Api5 (Apoptosis inhibitor 5) in Rattus norvegicus

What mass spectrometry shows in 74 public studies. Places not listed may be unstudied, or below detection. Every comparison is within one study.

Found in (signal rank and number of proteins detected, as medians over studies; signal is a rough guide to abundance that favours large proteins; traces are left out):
* spermatocytes  no. 140 of 4300 (1 study)
* spermatids  no. 230 of 4200 (1 study)
* heart primordium  no. 340 of 7200 (1 study)
* primitive heart tube  no. 520 of 7100 (1 study)
* Sertoli cells  no. 440 of 4400 (1 study)
* INS-1 cells  no. 530 of 5000 (1 study)
* INS-1E cells  no. 590 of 6300 (2 studies, 320 to 870)
* RCS cells  no. 480 of 3400 (1 study)
* cultured neuronal cells  no. 690 of 6300 (1 study)
* thymus  no. 550 of 3800 (1 study)
* astrocytes  no. 590 of 3700 (1 study)
* R28 cells  no. 660 of 4200 (1 study)
* NR8383 cells  no. 850 of 6000 (1 study)
* PC12 cells  no. 780 of 3700 (2 studies, 700 to 860)
* cerebellum molecular layer  no. 920 of 5100 (1 study)
* ovary  no. 650 of 2400 (1 study)
* testis  no. 910 of 4400 (2 studies, 820 to 990)
* bone marrow mesenchymal stromal cells  no. 1200 of 7300 (1 study)
* cortical neurons  no. 920 of 3300 (2 studies, 680 to 1200)
* oligodendrocyte precursor cells  no. 960 of 3400 (1 study)
* cardiomyocytes  no. 1100 of 4000 (3 studies, 720 to 1100)
* lung  no. 1500 of 7600 (2 studies, 1400 to 1600)
* primary hepatocytes  no. 800 of 2200 (1 study)
* cardiac fibroblasts  no. 930 of 2800 (1 study)
* ependymal cells  no. 620 of 1100 (1 study)
* cardiomyocyte-neuron co-culture  no. 960 of 2500 (1 study)
* kidney  no. 1600 of 6200 (4 studies, 1000 to 2100)
* cerebellar white matter  no. 1400 of 4900 (1 study)
* spinal cord  no. 1700 of 6700 (2 studies, 1200 to 2200)
* kidney tubules  no. 1600 of 5900 (1 study)
* glomerulus  no. 1700 of 6200 (1 study)
* neurointermediate lobe of pituitary  no. 1900 of 7400 (2 studies, 1700 to 2000)
* left atrium  no. 1600 of 5600 (1 study)
* atrial cardiomyocytes  no. 1500 of 4400 (1 study)
* trigeminal ganglion  no. 1600 of 4800 (1 study)
* liver  no. 1400 of 3600 (8 studies, middle half 1100 to 1500)
* submandibular gland  no. 1600 of 4700 (1 study)
* right atrium  no. 1800 of 5700 (1 study)
* medial prefrontal cortex  no. 1600 of 4500 (1 study)
* right ventricle  no. 1900 of 5300 (1 study)
* brain  no. 1600 of 3900 (3 studies, 670 to 2100)
* hippocampus  no. 1800 of 4600 (8 studies, middle half 1600 to 2000)
* prostate  no. 1700 of 3900 (1 study)
* left ventricle  no. 2000 of 5400 (1 study)
* heart left ventricle  no. 1600 of 3300 (4 studies, 970 to 2000)
* medial amygdala  no. 1900 of 4500 (1 study)
* neocortex  no. 1700 of 3300 (1 study)
* nucleus accumbens  no. 2400 of 5900 (2 studies, 1400 to 3400)
* frontal cortex  no. 2600 of 5800 (2 studies, 2200 to 2900)
* skeletal muscle  no. 2100 of 3400 (1 study)
* cerebral cortex  no. 2300 of 3900 (1 study)
* heart  no. 2500 of 4400 (7 studies, 1100 to 3200)

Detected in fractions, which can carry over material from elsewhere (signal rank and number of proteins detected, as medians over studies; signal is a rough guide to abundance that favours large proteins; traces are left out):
* forebrain, nucleus  no. 140 of 850 (1 study)
* INS-1E cells, membranes  no. 620 of 9300 (1 study)
* cultured neuronal cells, culture medium  no. 670 of 2900 (1 study)
* INS-1E cells, cytoplasm  no. 1100 of 6800 (1 study)
* INS-1E cells, nucleus  no. 1400 of 9300 (1 study)
* L6 myoblasts, membranes  no. 1700 of 6200 (1 study)

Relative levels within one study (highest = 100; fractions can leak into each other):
* testis 100, lung 55, kidney 39, skeletal muscle 32

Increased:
* rat INS-1E insulinoma cells; thapsigargin 200 nM (24 h) vs untreated: 2.2x (n=2)

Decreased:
* membrane-enriched fraction of rat L6 myoblast cell line differentiated into myotubes; 3 days of differentiation vs undifferentiated myoblasts: 1.5x (n=3)
* membrane-enriched fraction of rat L6 myoblast cell line differentiated into myotubes; 7-day myotubes vs undifferentiated myoblasts: 1.6x (n=3)

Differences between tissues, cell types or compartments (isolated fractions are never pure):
* femoral bone tissue of rats; defect callus with scaffold vs contralateral bone, diabetic rats, 21 days: 1.5x lower (n=4)
* Rattus norvegicus; testis vs kidney: 2.6x higher (n=4)
* Rattus norvegicus; testis vs liver: 2.4x higher (n=3)